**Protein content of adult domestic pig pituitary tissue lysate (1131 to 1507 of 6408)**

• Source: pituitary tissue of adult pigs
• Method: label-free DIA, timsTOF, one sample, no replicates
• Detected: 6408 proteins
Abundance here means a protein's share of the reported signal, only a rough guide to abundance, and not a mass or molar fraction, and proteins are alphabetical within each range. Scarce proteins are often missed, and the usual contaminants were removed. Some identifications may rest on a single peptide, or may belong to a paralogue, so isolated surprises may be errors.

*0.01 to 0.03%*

| id | name |
| --- | --- |
| A0A173G6H3 | Septin |
| A0A287ARF7 | Ig-like domain-containing protein |
| A0A287AYW1 | Kinesin-like protein |
| A0A480DNV8 | UV excision repair protein RAD23 |
| A0A480E284 | Basal cell adhesion molecule isoform 1 |
| A0A480EZK3 | CAD protein |
| A0A480F0Z7 | Reversion-inducing cysteine-rich protein with Kazal motifs isoform 1 |
| A0A480F1E5 | Guanylate-binding protein 1 |
| A0A480F334 | Cysteine--tRNA ligase, cytoplasmic |
| A0A480F3F0 | Tubulin--tyrosine ligase-like protein 12 |
| A0A480F400 | Catenin alpha-2 |
| A0A480HE97 | L-fucose kinase |
| A0A480I372 | RNA helicase |
| A0A480I7X0 | S-(hydroxymethyl)glutathione dehydrogenase |
| A0A480IKJ2 | Flotillin |
| A0A480IPH1 | 4F2 cell-surface antigen heavy chain |
| A0A480J0R4 | Translocon-associated protein subunit alpha |
| A0A480JW12 | Trifunctional purine biosynthetic protein adenosine-3 |
| A0A480JW72 | Eukaryotic translation initiation factor 4 gamma 1 |
| A0A480JYZ3 | Dehydrogenase/reductase SDR family member 1 |
| A0A480JZA2 | Cullin-2 |
| A0A480K1F4 | Glutamate--cysteine ligase |
| A0A480K489 | Protein FAM151B |
| A0A480KA98 | Aldehyde dehydrogenase |
| A0A480KJU0 | VWFA and cache domain-containing protein 1 isoform 1 |
| A0A480KPD0 | Sedoheptulokinase |
| A0A480LA11 | non-specific serine/threonine protein kinase |
| A0A480LFH8 | protein-serine/threonine phosphatase |
| A0A480LH09 | VPS35 endosomal protein-sorting factor-like |
| A0A480LQL7 | Myosin regulatory light chain 12B |
| A0A480LR40 | Citrate transport protein |
| A0A480MK06 | Mitochondrial amidoxime reducing component 2 |
| A0A480MQT1 | Bleomycin hydrolase |
| A0A480NEY6 | Splicing factor 3B subunit 2 |
| A0A480PCQ6 | Long-chain specific acyl-CoA dehydrogenase, mitochondrial |
| A0A480PFJ9 | Cytochrome b5 type B |
| A0A480PTM7 | COP9 signalosome complex subunit 3 |
| A0A480PYX7 | N-acetylglucosamine-6-phosphate deacetylase |
| A0A480S0B0 | Thiopurine S-methyltransferase |
| A0A480S4X3 | Serine/threonine-protein phosphatase |
| A0A480TCL8 | Alpha-1-acid glycoprotein |
| A0A480TJZ2 | Golgi-resident adenosine 3,5-bisphosphate 3-phosphatase |
| A0A480TLM4 | Seizure 6-like protein 2 |
| A0A480TP78 | Galactokinase |
| A0A480TTP2 | Dehydrogenase/reductase SDR family member 11 |
| A0A480TW29 | Serine/arginine-rich splicing factor 2 |
| A0A480UJV9 | Sorbitol dehydrogenase |
| A0A480UUP3 | ADP-ribosylation factor GTPase-activating protein 3 |
| A0A480V0A5 | Stress-activated protein kinase JNK |
| A0A480V5Y4 | tRNA (cytosine(34)-C(5))-methyltransferase |
| A0A480VQB0 | Developmentally-regulated GTP-binding protein 2 |
| A0A480W0S0 | 60S ribosomal protein L21 |
| A0A480W777 | GDP-fucose protein O-fucosyltransferase 2 |
| A0A480X1W1 | Protein unc-45 homolog A isoform 3 |
| A0A480X6B4 | Prolactin regulatory element-binding protein |
| A0A480X8U4 | Golgi-specific brefeldin A-resistance guanine nucleotide exchange factor 1 |
| A0A480XEN9 | Calsyntenin-1 isoform 3 |
| A0A480Y3P2 | Acyl-CoA dehydrogenase family member 9, mitochondrial |
| A0A480YLP9 | Protein sel-1 homolog 1 isoform X1 |
| A0A480YY66 | Cathepsin B |
| A0A480ZS76 | Gamma-secretase subunit APH-1 |
| A0A481AZQ4 | Small ribosomal subunit protein eS24 |
| A0A481B5T2 | Hydroxysteroid dehydrogenase-like protein 2 |
| A0A481BA72 | Interferon-induced GTP-binding protein Mx1 |
| A0A481BAI7 | AFG3-like protein 2 |
| A0A481D1P1 | Cathepsin F |
| A0A481D2F4 | Calponin |
| A0A481D4R9 | Alpha-MPP |
| A0A481DKS1 | Zinc phosphodiesterase ELAC protein 2 |
| A0A4X1SGN5 | Cystatin LXN-type domain-containing protein |
| A0A4X1SJ01 | Platelet-activating factor acetylhydrolase IB subunit alpha1 |
| A0A4X1SJW0 | Ig-like domain-containing protein |
| A0A4X1SN78 | Ras-related protein Rab-4 |
| A0A4X1SVX6 | Ig-like domain-containing protein |
| A0A4X1T0X4 | Growth hormone 1 |
| A0A4X1T530 | Beta-1-syntrophin |
| A0A4X1TBW7 | CUB domain containing protein 1 |
| A0A4X1TGQ8 | Uncharacterized protein |
| A0A4X1TVS8 | N-acetyl-alpha-glucosaminidase |
| A0A4X1UBF8 | Uncharacterized protein |
| A0A4X1UFJ9 | Glycerol-3-phosphate dehydrogenase |
| A0A4X1UG05 | Fucose pyrophosphorylase domain-containing protein |
| A0A4X1UI15 | Longin domain-containing protein |
| A0A4X1UQ31 | TLDc domain-containing protein |
| A0A4X1UQL5 | Amphiphysin |
| A0A4X1V5C3 | very-long-chain enoyl-CoA reductase |
| A0A4X1VNV5 | Thioredoxin-related transmembrane protein 2 |
| A0A4X1VWZ7 | Coatomer subunit gamma |
| A0A4X1W0D8 | Trans-Golgi network integral membrane protein 2 |
| A0A4X1W6X4 | Methyltransferase type 11 domain-containing protein |
| A0A4X1W6X7 | Serine hydroxymethyltransferase |
| A0A8D0IIY1 | Aminopeptidase |
| A0A8D0JZU8 | Transcription factor A, mitochondrial |
| A0A8D0LF24 | Alpha-L-fucosidase |
| A0A8D0MWQ8 | G protein-regulated inducer of neurite outgrowth C-terminal domain-containing protein |
| A0A8D0NLL9 | Ig-like domain-containing protein |
| A0A8D0SD38 | Neurosecretory protein VGF |
| A0A8D0UGL0 | BTB domain-containing protein |
| A0A8D0VL72 | DNA topoisomerase 2 |
| A0A8D0W9Y7 | Asparagine--tRNA ligase, cytoplasmic |
| A0A8D0XV21 | PWWP domain-containing protein |
| A0A8D0XYA0 | Receptor-type tyrosine-protein phosphatase N2 |
| A0A8D0YAX0 | Pitrilysin metalloproteinase 1 |
| A0A8D1J476 | MICOS complex subunit MIC13 |
| AAK1 | AP2 associated kinase 1 |
| ABCF1 | ATP binding cassette subfamily F member 1 |
| ABR | Active breakpoint cluster region-related protein |
| ACAA2 | Acetyl-CoA acyltransferase 2 |
| ACSL1 | Long-chain-fatty-acid--CoA ligase |
| ACSS3 | Acyl-CoA synthetase short-chain family member 3, mitochondrial |
| ADD3 | Adducin 3 |
| ADK | Adenosine kinase |
| ADSS | Adenylosuccinate synthetase isozyme 2 |
| AGT | Angiotensinogen |
| AIMP1 | Aminoacyl tRNA synthetase complex interacting multifunctional protein 1 |
| AKR7A2 | NADP-dependent oxidoreductase domain-containing protein |
| ALCAM | CD166 antigen |
| AP3M2 | AP-3 complex subunit mu-2 |
| APLP1 | Amyloid beta like protein 1 |
| APOA1BP | NAD(P)H-hydrate epimerase |
| ARF6 | ADP-ribosylation factor 6 |
| ARFGEF3 | ARFGEF family member 3 |
| ARFIP1 | ADP ribosylation factor interacting protein 1 |
| ARL2 | ADP-ribosylation factor-like protein 2 |
| ARL8A | ADP ribosylation factor like GTPase 8A |
| ASL | Argininosuccinate lyase |
| ASPH | Aspartate beta-hydroxylase |
| ATP2B1 | Calcium-transporting ATPase |
| ATP5MD | ATP synthase membrane subunit K, mitochondrial |
| ATP6V0C | V-type proton ATPase proteolipid subunit |
| ATXN10 | Ataxin-10 |
| AUH | AU RNA binding methylglutaconyl-CoA hydratase |
| BDH1 | D-beta-hydroxybutyrate dehydrogenase, mitochondrial |
| C6H19orf12 | Chromosome 6 C19orf12 homolog |
| C9 | Complement component C9 |
| CACNA2D1 | Calcium voltage-gated channel auxiliary subunit alpha2delta 1 |
| CAMK2D | calcium/calmodulin-dependent protein kinase |
| CAPN6 | Calpain 6 |
| CAPZA1 | F-actin-capping protein subunit alpha |
| CARHSP1 | Calcium regulated heat stable protein 1 |
| CASC4 | Protein GOLM2 |
| CCAR1 | Cell division cycle and apoptosis regulator 1 |
| CD46 | Membrane cofactor protein |
| CD47 | Leukocyte surface antigen CD47 |
| CEPT1 | Choline/ethanolaminephosphotransferase 1 |
| CIRBP | Cold-inducible RNA-binding protein |
| CISD1 | CDGSH iron sulfur domain 1 |
| CISD2 | CDGSH iron-sulfur domain-containing protein 2 |
| CLINT1 | Clathrin interactor 1 |
| CMBL | Carboxymethylenebutenolidase homolog |
| CNOT1 | CCR4-NOT transcription complex, subunit 1 |
| CNRIP1 | CB1 cannabinoid receptor-interacting protein 1 |
| COL1A2 | Alpha2 chain of type I collagen |
| COPS7A | COP9 signalosome subunit 7A |
| COPZ1 | Coatomer subunit zeta |
| CORO1C | Coronin |
| COX2 | Cytochrome c oxidase subunit 2 |
| CRIP2 | Cysteine-rich protein 2 |
| CRKL | V-crk avian sarcoma virus CT10 oncogene-like |
| CSAD | Cysteine sulfinic acid decarboxylase |
| CTBP1 | C-terminal binding protein 1 |
| CTNNA1 | Catenin alpha-1 |
| CTNND1 | Catenin delta 1 |
| CUL1 | Cullin 1 |
| CYFIP2 | Cytoplasmic FMR1-interacting protein |
| CYRIB | CYFIP related Rac1 interactor B |
| DCXR | L-xylulose reductase |
| DEPDC1B | DEP domain containing 1B |
| DIAPH1 | Diaphanous related formin 1 |
| DIRAS3 | DIRAS family GTPase 3 |
| DIS3L2 | DIS3-like exonuclease 2 |
| DLG1 | Disks large homolog 1 |
| DNAJA1 | DnaJ heat shock protein family (Hsp40) member A1 |
| DNAJA2 | DnaJ heat shock protein family (Hsp40) member A2 |
| DNAJB11 | DnaJ homolog subfamily B member 11 |
| DPM1 | Dolichol-phosphate mannosyltransferase subunit 1 |
| DPYSL4 | Dihydropyrimidinase like 4 |
| EEF1D | Elongation factor 1-delta |
| EFL1 | Tr-type G domain-containing protein |
| EIF2B3 | Translation initiation factor eIF2B subunit gamma |
| EIF2B4 | Translation initiation factor eIF2B subunit delta |
| EIF3F | Eukaryotic translation initiation factor 3 subunit F |
| EIF4G2 | Eukaryotic translation initiation factor 4 gamma 2 |
| EIF5 | Eukaryotic translation initiation factor 5 |
| ELAVL1 | ELAV-like protein |
| ELP1 | Elongator complex protein 1 |
| ENOSF1 | L-fuconate dehydratase |
| EPB41 | Protein 4.1 |
| ERMP1 | Endoplasmic reticulum metallopeptidase 1 |
| EXOC4 | Exocyst complex component Sec8 |
| F9 | Coagulation factor IX |
| FBLN1 | Fibulin-1 |
| FBXO3 | F-box only protein 3 |
| FDXR | NADPH:adrenodoxin oxidoreductase, mitochondrial |
| FECH | Ferrochelatase |
| FLII | FLII actin remodeling protein |
| FNDC3A | Fibronectin type III domain containing 3A |
| FOCAD | Focadhesin |
| FUBP1 | Far upstream element binding protein 1 |
| FUS | FUS RNA binding protein |
| GALK2 | Galactokinase 2 |
| GATD3 | Glutamine amidotransferase class 1 domain containing 3 |
| GCN1 | GCN1 activator of EIF2AK4 |
| GFM1 | Elongation factor G, mitochondrial |
| GHDC | GH3 domain containing |
| GMDS | GDP-mannose 4,6-dehydratase |
| GNAI3 | G protein subunit alpha i3 |
| GNPDA1 | Glucosamine-6-phosphate isomerase |
| GOLGA2 | Golgin A2 |
| H1-3 | Histone H2B |
| HAPLN4 | Hyaluronan and proteoglycan link protein 4 |
| HDGF | Hepatoma-derived growth factor |
| HIBCH | 3-hydroxyisobutyryl-CoA hydrolase |
| HIP1R | Huntingtin interacting protein 1 related |
| HLCS | Holocarboxylase synthetase |
| HNRNPC | Heterogeneous nuclear ribonucleoproteins C1/C2 isoform X2 |
| HNRNPUL2 | Heteroous nuclear ribonucleoprotein U like 2 |
| HSDL1 | Inactive hydroxysteroid dehydrogenase-like protein 1 |
| IDH3G | Isocitrate dehydrogenase |
| IFT122 | Intraflagellar transport protein 122 homolog |
| ILF2 | Interleukin enhancer binding factor 2 |
| ILF3 | Interleukin enhancer binding factor 3, 90kDa |
| IMPDH | Inosine-5-monophosphate dehydrogenase |
| INA | Internexin neuronal intermediate filament protein alpha |
| IWS1 | Interacts with SUPT6H, CTD assembly factor 1 |
| KHSRP | KH-type splicing regulatory protein |
| KRAS | GTPase KRas isoform X2 |
| LAMP2 | Lysosomal associated membrane protein 2 |
| LARP1 | La ribonucleoprotein 1, translational regulator |
| LASP1 | LIM and SH3 domain protein 1 |
| LDHAL6B | L-lactate dehydrogenase |
| LGI1 | Leucine-rich glioma-inactivated protein 1 |
| LOC100626015 | Nodal modulator 1 |
| LOC100738684 | Malignant T-cell-amplified sequence |
| LRRC59 | Leucine rich repeat containing 59 |
| MANF | Mesencephalic astrocyte derived neurotrophic factor |
| MAP1S | Microtubule associated protein 1S |
| MAP7 | Microtubule associated protein 7 |
| MAPRE1 | Microtubule-associated protein RP/EB family member 1 |
| MCCC1 | Methylcrotonyl-CoA carboxylase subunit 1 |
| MINDY1 | Ubiquitin carboxyl-terminal hydrolase |
| MKS1 | MKS transition zone complex subunit 1 |
| MPP2 | MAGUK p55 scaffold protein 2 |
| MRPL27 | Mitochondrial ribosomal protein L27 |
| MTDH | Metadherin |
| MTR | Methionine synthase |
| MYO5A | Myosin VA |
| MYOF | Myoferlin |
| NAE1 | NEDD8-activating enzyme E1 regulatory subunit |
| NCLN | Nicalin |
| NDRG2 | Protein NDRG2 |
| NDUFB11 | NADH dehydrogenase [ubiquinone] 1 beta subcomplex subunit 11, mitochondrial |
| NDUFB3 | NADH dehydrogenase [ubiquinone] 1 beta subcomplex subunit 3 |
| NDUFB4 | NADH dehydrogenase [ubiquinone] 1 beta subcomplex subunit 4 |
| NDUFS7 | NADH dehydrogenase [ubiquinone] iron-sulfur protein 7, mitochondrial |
| NEMF | Nuclear export mediator factor |
| NIPSNAP1 | Nipsnap homolog 1 |
| NPDC1 | Neural proliferation, differentiation and control 1 |
| NPTN | Neuroplastin |
| NRDC | Nardilysin convertase |
| NSFL1C | NSFL1 cofactor p47 |
| NT5C2 | Cytosolic purine 5-nucleotidase |
| NUDT16 | U8 snoRNA-decapping enzyme |
| NUDT5 | ADP-sugar pyrophosphatase isoform 1 |
| OSTC | Oligosaccharyltransferase complex subunit |
| OTUB1 | Ubiquitin thioesterase |
| PARVA | Parvin alpha |
| PCOLCE2 | Procollagen C-endopeptidase enhancer 2 |
| PCSK1N | Proprotein convertase subtilisin/kexin type 1 inhibitor |
| PDE12 | Phosphodiesterase 12 |
| PDXDC1 | Pyridoxal-dependent decarboxylase domain-containing protein 1 |
| PFKFB2 | 6-phosphofructo-2-kinase/fructose-2,6-bisphosphatase 2 |
| PGM5 | Phosphoglucomutase 5 |
| PHKB | Phosphorylase b kinase regulatory subunit |
| PITHD1 | PITH domain containing 1 |
| PITPNB | Phosphatidylinositol transfer protein beta isoform |
| PLCB4 | 1-phosphatidylinositol 4,5-bisphosphate phosphodiesterase |
| PLXNB2 | Plexin B2 |
| POLR3B | DNA-directed RNA polymerase subunit beta |
| PPA2 | inorganic diphosphatase |
| PPM1F | PPM-type phosphatase domain-containing protein |
| PPP1CA | Serine/threonine-protein phosphatase |
| PRELP | LRRNT domain-containing protein |
| PRKAR1A | cAMP-dependent protein kinase type I-alpha regulatory subunit |
| PSIP1 | PC4 and SFRS1-interacting protein |
| PSMC4 | Proteasome 26S subunit, ATPase 4 |
| PSMC6 | Proteasome 26S subunit, ATPase 6 |
| PSMD4 | 26S proteasome non-ATPase regulatory subunit 4 |
| PSMD9 | 26S proteasome non-ATPase regulatory subunit 9 |
| PSMF1 | Proteasome inhibitor PI31 subunit |
| PSPC1 | Paraspeckle component 1 |
| PTBP3 | Polypyrimidine tract binding protein 3 |
| PTPN11 | Tyrosine-protein phosphatase non-receptor type |
| PTPN23 | Protein tyrosine phosphatase, non-receptor type 23 |
| PUF60 | Poly(U)-binding-splicing factor PUF60 |
| PYCR3 | Pyrroline-5-carboxylate reductase |
| RAB4A | Ras-related protein Rab-4 |
| RAC3 | Rac family small GTPase 3 |
| RALGAPB | Ral GTPase activating protein non-catalytic subunit beta |
| RANBP1 | RAN binding protein 1 |
| RANBP3 | RAN binding protein 3 |
| RDH11 | Retinol dehydrogenase 11 (All-trans/9-cis/11-cis) |
| RNF20 | E3 ubiquitin protein ligase |
| ROCK1 | Rho-associated protein kinase 1 |
| RPS20 | Small ribosomal subunit protein uS10 |
| RUFY1 | RUN and FYVE domain containing 1 |
| RUFY3 | Protein RUFY3 isoform X4 |
| SAE1 | SUMO1 activating enzyme subunit 1 |
| SBDS | Ribosome maturation protein SBDS |
| SCG5 | Neuroendocrine protein 7B2 |
| SCLY | Selenocysteine lyase |
| SCRN1 | Secernin 1 |
| SDCBP | Syndecan binding protein |
| SDHC | Succinate dehydrogenase cytochrome b560 subunit, mitochondrial |
| SEC24A | Protein transport protein Sec24A isoform 1 |
| SERBP1 | SERPINE1 mRNA binding protein 1 |
| SERPINA1 | Alpha-1-antitrypsin |
| SET | SET nuclear proto-oncogene |
| SF3A1 | Splicing factor 3a subunit 1 |
| SH3BGRL | SH3 domain-binding glutamic acid-rich-like protein |
| SH3GL2 | SH3 domain containing GRB2 like 2, endophilin A1 |
| SLC25A13 | Solute carrier family 25 member 13 |
| SLC35B2 | Adenosine 3-phospho 5-phosphosulfate transporter 1 |
| SLC7A4 | Solute carrier family 7 member 4 |
| SMC3 | Structural maintenance of chromosomes protein |
| SNAP91 | Synaptosome associated protein 91 |
| SNRPD2 | Small nuclear ribonucleoprotein Sm D2 |
| SNUPN | protein-tyrosine-phosphatase |
| SNX1 | Sorting nexin-1 |
| SNX5 | Sorting nexin |
| SNX6 | Sorting nexin |
| SPCS2 | Signal peptidase complex subunit 2 |
| SPTBN2 | Spectrin beta chain |
| SRBD1 | S1 RNA binding domain 1 |
| SRI | Sorcin |
| SRPRB | Signal recognition particle receptor subunit beta |
| SRRT | Arsenite-resistance protein 2 |
| STRBP | Spermatid perinuclear RNA-binding protein |
| SYN1 | Synapsin-1 |
| SYNCRIP | Synaptotagmin binding cytoplasmic RNA interacting protein |
| TAGLN2 | Transgelin |
| TAOK3 | Serine/threonine-protein kinase TAO3 |
| TBC1D1 | TBC1 domain family member 1 |
| TFPI2 | Tissue factor pathway inhibitor |
| TGFBR3L | Transforming growth factor beta receptor 3 like |
| THNSL1 | Threonine synthase-like 1 |
| TIAL1 | TIA1 cytotoxic granule associated RNA binding protein like 1 |
| TM9SF2 | Transmembrane 9 superfamily member |
| TM9SF4 | Transmembrane 9 superfamily member |
| TMEM263 | Transmembrane protein 263 |
| TMEM30A | Cell cycle control protein |
| TOP1 | DNA topoisomerase I |
| TPD52L2 | TPD52 like 2 |
| TPM1 | Tropomyosin 1 |
| TPM3 | Tropomyosin 3 |
| TRIM28 | Tripartite motif containing 28 |
| TRIM32 | RING-type E3 ubiquitin transferase |
| TRNT1 | tRNA nucleotidyl transferase 1 |
| TSN | Translin |
| TTC21B | Tetratricopeptide repeat domain 21B |
| TTC37 | Tetratricopeptide repeat domain 37 |
| TUBB3 | Tubulin beta chain |
| TUBG1 | Tubulin gamma chain |
| TXNL1 | Thioredoxin like 1 |
| TXNRD1 | Thioredoxin reductase 1, cytoplasmic |
| UBE2K | Ubiquitin conjugating enzyme E2 K |
| UBE3A | Ubiquitin-protein ligase E3A |
| UMPS | Uridine 5-monophosphate synthase |
| VAMP8 | Vesicle associated membrane protein 8 |
| VAPA | Vesicle-associated membrane protein-associated protein A |
| VPS29 | Vacuolar protein sorting-associated protein 29 |
| VPS33B | VPS33B late endosome and lysosome associated |
| VPS45 | Vacuolar protein sorting 45 homolog |
| VTI1B | Vesicle transport through interaction with t-SNAREs 1B |
| VWA5A | von Willebrand factor A domain containing 5A |
| XPOT | Exportin-T |
| YARS1 | Tyrosine--tRNA ligase |